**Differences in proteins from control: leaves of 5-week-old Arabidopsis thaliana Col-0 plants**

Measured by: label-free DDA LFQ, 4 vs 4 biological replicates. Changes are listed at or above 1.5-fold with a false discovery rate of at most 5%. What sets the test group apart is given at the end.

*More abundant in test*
  AT1G06460 | 6x, 4/4 agree, q=0.02
  Heat shock 70 kDa protein 4 (HSP70-4) | 4.1x, 4/4 agree, q=0.04
  Inositol-3-phosphate synthase isozyme 1 (IPS1) | 4x, 4/4 agree, q=0.02
  Naringenin,2-oxoglutarate 3-dioxygenase (F3H) | 3.7x, 4/4 agree, q=0.05
  Phosphoethanolamine N-methyltransferase 3 (NMT3) | 3.3x, 4/4 agree, q=0.003
  Methionine aminotransferase BCAT4 (BCAT4) | 3.2x, 4/4 agree, q=0.02
  Dihomomethionine N-hydroxylase (CYP79F1) | 2.9x, 4/4 agree, q=0.02
  Multiple C2 domain and transmembrane region protein 6 (MCTP6) | 2.9x, 4/4 agree, q=0.02
  Chromatin structure-remodeling complex protein SYD (SYD) | 2.8x, 3/3 agree, q=0.05
  Pathogenesis-related thaumatin superfamily protein (At2g28790) | 2.6x, 4/4 agree, q=0.03
  Peroxidase 42 (PER42) | 2.5x, 4/4 agree, q=0.03
  Aquaporin TIP1-2 (TIP1-2) | 2.4x, 4/4 agree, q=0.003
  Uridylate kinase PUMPKIN, chloroplastic (PUMPKIN) | 2.3x, 4/4 agree, q=0.003
  Large ribosomal subunit protein uL2x (RPL8C) | 2.2x, 4/4 agree, q=0.02
  High mobility group B protein 3 (HMGB3/HMGB2) | 2.2x, 4/4 agree, q=0.02
  Protein ACTIVITY OF BC1 COMPLEX KINASE 3, chloroplastic (ABC1K3) | 2.2x, 4/4 agree, q=0.05
  AAA-ATPase At4g25835 (At4g25835) | 2x, 4/4 agree, q=0.03
  ADP,ATP carrier protein 2, chloroplastic (AATP2) | 2x, 4/4 agree, q=0.02
  Uncharacterized protein At4g31340 (At4g31340) | 2x, 4/4 agree, q=0.05
  Uncharacterized protein At1g43690 (At1g43690) | 1.9x, 4/4 agree, q=0.05
  Callose synthase 12 (CALS12) | 1.9x, 4/4 agree, q=0.003
  DExH-box ATP-dependent RNA helicase DExH12 (BRR2A) | 1.9x, 4/4 agree, q=0.02
  Small ribosomal subunit protein uS5y/uS5u/uS5v (RPS2B/RPS2A) | 1.9x, 4/4 agree, q=0.04
  Cullin-1 (CUL1) | 1.9x, 4/4 agree, q=0.05
  Small ribosomal subunit protein uS10y (RPS20B) | 1.8x, 4/4 agree, q=0.03
  5-methyltetrahydropteroyltriglutamate--homocysteine methyltransferase 2 (MS2) | 1.8x, 4/4 agree, q=0.003
  Protein KINESIN LIGHT CHAIN-RELATED 1 (KLCR1) | 1.7x, 4/4 agree, q=0.04
  Cinnamoyl-CoA reductase 1 (CCR1) | 1.7x, 4/4 agree, q=0.05
  Putative elongation factor TypA-like SVR3, chloroplastic (SVR3) | 1.7x, 4/4 agree, q=0.01
  Small ribosomal subunit protein eS27w (RPS27D) | 1.7x, 4/4 agree, q=0.05
  Large ribosomal subunit protein uL1z (RPL10AA/RPL10AC) | 1.7x, 4/4 agree, q=0.04
  Pentatricopeptide repeat-containing protein At5g46580, chloroplastic (At5g46580) | 1.6x, 4/4 agree, q=0.05
  Probable plastid-lipid-associated protein 1, chloroplastic (PAP1) | 1.6x, 4/4 agree, q=0.02
  Adenylylsulfatase HINT1 (HINT1) | 1.5x, 4/4 agree, q=0.04
  Small ribosomal subunit protein RACK1z (RACK1A) | 1.5x, 4/4 agree, q=0.02
  4-coumarate--CoA ligase 1 (4CL1) | 1.5x, 4/4 agree, q=0.04

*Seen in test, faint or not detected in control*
  Vegetative storage protein 1 (VSP1) | 4/4 replicates
  3-phosphoshikimate 1-carboxyvinyltransferase, chloroplastic (At2g45300) | 4/4 replicates
  Multifunctional methyltransferase subunit TRM112 homolog A (TRM112A) | 4/4 replicates

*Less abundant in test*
  DNA topoisomerase 6 subunit B (TOP6B) | 6.1x, 3/3 agree, q=0.0007
  Dynamin-related protein 3A (DRP3A) | 4.2x, 4/4 agree, q=0.02
  Glutamyl-tRNA reductase 2, chloroplastic (HEMA2) | 3.8x, 4/4 agree, q=0.02
  Calmodulin-like protein 12 (CML12) | 3.7x, 4/4 agree, q=0.04
  Expressed protein (At2g17972) | 3.6x, 4/4 agree, q=0.02
  Small nuclear ribonucleoprotein Sm D2 (At2g47640) | 3x, 2/2 agree, q=0.04
  Uncharacterized protein At3g47070 (At3g47070) | 2.2x, 4/4 agree, q=0.02
  Large ribosomal subunit protein uL29z (RPL35A) | 2.1x, 4/4 agree, q=0.04
  CDGSH iron-sulfur domain-containing protein NEET (NEET) | 1.8x, 4/4 agree, q=0.04
  AT3G63160 | 1.8x, 4/4 agree, q=0.02
  Serine carboxypeptidase-like 34 (SCPL34) | 1.7x, 4/4 agree, q=0.04
  At1g54500/F20D21_31 (At1g54500) | 1.6x, 4/4 agree, q=0.04
  Protein COLD-REGULATED 15B, chloroplastic (COR15B) | 1.6x, 4/4 agree, q=0.04
  Histone H4 (At1g07660) | 1.5x, 4/4 agree, q=0.03
  NAD(P)H-quinone oxidoreductase subunit O, chloroplastic (ndhO) | 1.5x, 4/4 agree, q=0.05

The comparison: 8 h high light vs normal light, in deg1 mutant. Col-0 plants lacking the thylakoid lumen protease Deg1 were grown at normal light and moved to about tenfold higher light for 8 h, starting 1 h after lights-on. They were compared with deg1 leaves sampled just before the shift. Because the control was harvested early in the day, some differences may reflect time of day as well as light intensity.

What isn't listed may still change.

Heat-shock protein HSP70-4 and flavanone 3-hydroxylase (F3H), a flavonoid enzyme, rise, as do the aliphatic glucosinolate enzymes BCAT4 and CYP79F1. Much the same change is seen in wild-type leaves given the same treatment, so most of it reflects high light in general rather than the loss of Deg1.